**Schizosaccharomyces pombe pil1 (Probable sphingolipid long chain base-responsive protein pil1) [O74960]**

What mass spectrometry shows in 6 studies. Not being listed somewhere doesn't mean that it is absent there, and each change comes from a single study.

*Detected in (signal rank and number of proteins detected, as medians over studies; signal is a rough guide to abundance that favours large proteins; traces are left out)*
- cultured cells — rank 140 of 1800 (4 studies, 120 to 200)

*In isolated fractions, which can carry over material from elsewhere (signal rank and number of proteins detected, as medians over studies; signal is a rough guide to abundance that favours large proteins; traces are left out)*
- cultured cells, culture medium — rank 120 of 2800 (1 study)

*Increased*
- phosphate-free medium for 4 h vs before starvation, in Schizosaccharomyces pombe whole-cell lysates: 1.5×
- phosphate-free medium for 8 h vs before starvation, in Schizosaccharomyces pombe whole-cell lysates: 2.2×
- phosphate-free medium for 12 h vs before starvation, in Schizosaccharomyces pombe whole-cell lysates: 2.6×
- phosphate-free medium for 24 h vs before starvation, in Schizosaccharomyces pombe whole-cell lysates: 3.2×